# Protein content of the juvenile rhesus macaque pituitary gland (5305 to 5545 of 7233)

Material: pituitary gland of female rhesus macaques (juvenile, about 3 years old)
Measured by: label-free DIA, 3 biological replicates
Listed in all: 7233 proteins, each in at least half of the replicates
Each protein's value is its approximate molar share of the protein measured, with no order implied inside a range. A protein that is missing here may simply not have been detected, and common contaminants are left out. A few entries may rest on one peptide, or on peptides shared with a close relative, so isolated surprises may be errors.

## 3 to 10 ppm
A0A1D5Q0H3
A0A1D5Q295
A0A1D5Q4K0
A0A1D5Q7M1
A0A1D5QAY6
A0A1D5QBS2
A0A1D5QMK7
A0A1D5QN59
A0A1D5QNQ0
A0A1D5QS78
A0A1D5QUE6
A0A1D5QV17
A0A1D5QVJ3
A0A1D5R074
A0A1D5R0J5
A0A1D5R1T3
A0A1D5R823
A0A1D5RHZ6
AAAS Aladin
AASS Alpha-aminoadipic semialdehyde synthase, mitochondrial
ACAA1 Acetyl-CoA acyltransferase 1
ACE Angiotensin-converting enzyme
AGPAT1 1-acyl-sn-glycerol-3-phosphate acyltransferase
ALG9 Mannosyltransferase
ANAPC4 Anaphase-promoting complex subunit 4
AP1G2 AP-1 complex subunit gamma
ARHGEF16 Rho guanine nucleotide exchange factor 16
ARID1B AT-rich interaction domain 1B
ARRB1 Beta-arrestin-1
ARRB2 Beta-arrestin-2
ATG4B Cysteine protease
ATRX Transcriptional regulator ATRX
AZGP1 Zinc-alpha-2-glycoprotein
B3GNT4 Hexosyltransferase
B6EBK5 Vascular endothelial growth factor D
BCL2L1 Bcl-2-like protein 1
BYSL Bystin like
C16H17orf75 Chromosome 16 C17orf75 homolog
C20orf72 Mitochondrial genome maintenance exonuclease 1
CAMKK1 calcium/calmodulin-dependent protein kinase
CARMIL1 Capping protein regulator and myosin 1 linker 1
CCDC106 Coiled-coil domain containing 106
CCDC8 Coiled-coil domain containing 8
CD248 Endosialin
CD44 CD44 antigen
CD55 Complement decay-accelerating factor
CDC40 Pre-mRNA-processing factor 17
CHD8 Chromodomain-helicase-DNA-binding protein 8
CHN1 Chimaerin
CIT Citron Rho-interacting kinase
CLDN7 Claudin
CLUH Clustered mitochondria protein homolog
CRABP2 Cellular retinoic acid-binding protein 2
CYB5R2 NADH-cytochrome b5 reductase
CYRIA CYFIP related Rac1 interactor A
DCAF10 DDB1- and CUL4-associated factor 10
DDHD1 DDHD domain containing 1
DDX24 ATP-dependent RNA helicase
DEGS1 Sphingolipid delta(4)-desaturase DES1
DGKZ Diacylglycerol kinase
DIMT1 rRNA adenine N(6)-methyltransferase
DIP2A Disco interacting A
DLG3 Discs large MAGUK scaffold protein 3
DNAJC9 DnaJ homolog subfamily C member 9
DOCK5 Dedicator of cytokinesis 5
DPAGT1 UDP-N-acetylglucosamine--dolichyl-phosphate N-acetylglucosaminephosphotransferase
DRB MHC class II antigen
DYM Dymeclin
EEF1AKMT4 EEF1AKMT4-ECE2 readthrough transcript protein
EGK_00211 Nicotinamide-nucleotide adenylyltransferase
EGK_01828 Sushi domain-containing protein
EGK_04800 E3 ubiquitin-protein ligase RNF25
EGK_07133 lysophospholipase
EGK_07620 BAG family molecular chaperone regulator 1
EGK_10094 Ferredoxin-2, mitochondrial
EGK_11079 Isochorismatase-like domain-containing protein
EGK_11120 Paternally-expressed gene 3 protein
EGK_12245 Melanotransferrin
EGK_13570 Leucine-rich repeat and WD repeat-containing protein 1
EGK_13589 Nuclear envelope pore membrane protein POM 121C
EGK_13943 Peroxisomal ATPase PEX1
EGK_14033 E3 ubiquitin-protein ligase Hakai
EGK_14743 Anaphylatoxin-like domain-containing protein
EGK_15245 Nesprin-1
EGK_16645 Creatine kinase S-type, mitochondrial
EGK_17653 CUGBP Elav-like family member 6
EGK_18007 GTP-binding protein REM 2
EGK_18338 Tetratricopeptide repeat protein 9A
EGK_18849 Rab11 family-interacting protein 2
EGK_19529 Putative G-protein coupled receptor 158
EGK_19744 J domain-containing protein
EGK_20129 arginyltransferase
EGK_20513 Eukaryotic peptide chain release factor GTP-binding subunit ERF3B
EGK_21334 CF120 protein
EGK_21572 Di-N-acetylchitobiase
EGLN1 hypoxia-inducible factor-proline dioxygenase
EIF4ENIF1 Eukaryotic translation initiation factor 4E nuclear import factor 1
ELP5 Elongator complex protein 5
EMC3 ER membrane protein complex subunit 3
EOGT EGF domain-specific O-linked N-acetylglucosamine transferase
ERO1B Endoplasmic reticulum oxidoreductase 1 beta
EXOSC7 Exosome component 7
F6THQ1
F6U2S2
F6VTE1
F6XLX1
F6ZGX8
F7AS16
F7DBY6
F7ERK5
F7FGK6
F7GKC7
F7HGE0
F7HM20
F7HPR8
FAM98C Family with sequence similarity 98 member C
FBLIM1 Filamin-binding LIM protein 1
FBXO21 F-box protein 21
FERRY3 FERRY endosomal RAB5 effector complex subunit 3
FHIT Bis(5'-adenosyl)-triphosphatase
FLJ44606 Glutaredoxin-like protein
FMO3 Flavin-containing monooxygenase
GADD45GIP1 Large ribosomal subunit protein mL64
GAK Cyclin-G-associated kinase
GALNT3 Polypeptide N-acetylgalactosaminyltransferase
GANC Glucosidase alpha, neutral C
GDPGP1 GDP-D-glucose phosphorylase 1
GGACT Gamma-glutamylaminecyclotransferase
GTF2F1 Transcription initiation factor IIF subunit alpha
GTF2F2 General transcription factor IIF subunit 2
GTPBP3 5-taurinomethyluridine-[tRNA] synthase subunit GTPB3, mitochondrial
H6PD Hexose-6-phosphate dehydrogenase/glucose 1-dehydrogenase
H9EV60
H9FP71
H9G2J7
HABP4 Intracellular hyaluronan-binding protein 4
HAGHL Hydroxyacylglutathione hydrolase like
HECTD3 E3 ubiquitin-protein ligase HECTD3
HMG20A High mobility group protein 20A
HSPBAP1 HSPB1-associated protein 1
IFT27 Intraflagellar transport protein 27 homolog
KCNAB2 Voltage-gated potassium channel subunit beta-2
KIAA0930 KIAA0930
KIAA1217 Sickle tail protein homolog isoform 1
KIF13A Kinesin-like protein KIF13A isoform d
LMF1 Lipase maturation factor
LPGAT1 Lysophosphatidylglycerol acyltransferase 1
LRRFIP1 LRR binding FLII interacting protein 1
LSG1 Large subunit GTPase 1 homolog
MACROD2 Mono-ADP ribosylhydrolase 2
MAD2L1BP MAD2L1 binding protein
MAIP1 Matrix AAA peptidase interacting protein 1
MCM3AP Germinal-center associated nuclear protein
MECR Enoyl-[acyl-carrier-protein] reductase, mitochondrial
MED27 Mediator of RNA polymerase II transcription subunit 27
METRN Meteorin
MKRN2OS MKRN2 opposite strand
MON1B Vacuolar fusion protein MON1 homolog
MTO1 5-taurinomethyluridine-[tRNA] synthase subunit MTO1, mitochondrial
NCAM2 Neural cell adhesion molecule 2
NDN Necdin
NDUFAF5 Arginine-hydroxylase NDUFAF5, mitochondrial
NHSL2 NHS like 2
NPTX2 Neuronal pentraxin 2
NUDT17 Nudix hydrolase 17
OBSL1 Obscurin-like protein 1
OLFM2 Olfactomedin 2
ORMDL2 ORM1-like protein
OSBPL11 Oxysterol-binding protein
PDGFA Platelet-derived growth factor subunit A
PDRG1 p53 and DNA damage-regulated protein 1
PDS5A PDS5 cohesin associated factor A
PES1 Pescadillo homolog
PIGK GPI-anchor transamidase
PLA2G4B Phospholipase A2
PLS1 Plastin 1
PNPLA6 lysophospholipase
POGZ Pogo transposable element with ZNF domain
PPBP C-X-C motif chemokine
PPIC Peptidyl-prolyl cis-trans isomerase
PPP1R14C Protein phosphatase 1 regulatory subunit 14
PPP1R9B Protein phosphatase 1 regulatory subunit 9B
PRMT6 Protein arginine N-methyltransferase 6
PSMB10 Proteasome subunit beta
PSMD4 26S proteasome non-ATPase regulatory subunit 4
PTPRE Receptor-type tyrosine-protein phosphatase
PTPRK Receptor-type tyrosine-protein phosphatase kappa
RAA1 Angiogenin
RALGAPA1 Ral GTPase activating protein catalytic subunit alpha 1
RDH12 NADP-retinol dehydrogenase
REEP2 Receptor expression-enhancing protein
REEP6 Receptor expression-enhancing protein
RINT1 RAD50-interacting protein 1
RIOX1 Bifunctional lysine-specific demethylase and histidyl-hydroxylase
RNF113A RING finger protein 113A
RNF14 E3 ubiquitin-protein ligase RNF14
RUNX1T1 RUNX1 partner transcriptional co-repressor 1
S100A13 Protein S100-A13
S100A16 Protein S100
SIX1 SIX1
SLC16A2 Monocarboxylate transporter 8
SLC25A25 Solute carrier family 25 member 25
SLC27A4 Arachidonate--CoA ligase
SMARCD1 SWI/SNF related, matrix associated, actin dependent regulator of chromatin, subfamily d, member 1
SNAP29 Synaptosomal-associated protein 29
SOAT1 O-acyltransferase
SSU72 RNA polymerase II subunit A C-terminal domain phosphatase SSU72
ST6GALNAC5 Alpha-N-acetylgalactosaminide alpha-2,6-sialyltransferase 5
STK38L non-specific serine/threonine protein kinase
STX6 Syntaxin 6
SUMF2 Sulfatase modifying factor 2
TACO1 Translational activator of cytochrome c oxidase 1
TANC1 Protein TANC1 isoform 1
TARS3 threonine--tRNA ligase
TBC1D32 Protein broad-minded
TGFBR1 TGF-beta receptor type-1
TGFBRAP1 Transforming growth factor beta receptor associated protein 1
THAP11 THAP domain-containing protein 11
TLE3 TLE family member 3, transcriptional corepressor
TMEM50B Transmembrane protein 50B
TP53I11 Tumor protein p53-inducible protein 11
TRIP6 Thyroid hormone receptor interactor 6
TSC22D3 TSC22 domain family protein 3
TTC21B Tetratricopeptide repeat protein 21B
TTPAL Alpha-tocopherol transfer protein-like
TUB Tubby-like protein
UBE2R2 E2 ubiquitin-conjugating enzyme
UBR7 Putative E3 ubiquitin-protein ligase UBR7
VAMP4 Vesicle-associated membrane protein 4
VASN Vasorin
VCPIP1 ubiquitinyl hydrolase 1
WASHC3 WASH complex subunit 3
WDFY3 WD repeat and FYVE domain-containing protein 3
WDR41 WD repeat-containing protein 41
WDR47 WD repeat domain 47
WDR59 GATOR2 complex protein WDR59
WDR91 WD repeat-containing protein 91
YPEL5 Protein yippee-like
ZC2HC1A Zinc finger C2HC domain-containing protein 1A
ZMYND8 Protein kinase C-binding protein 1 isoform b
ZNF384 Zinc finger protein 384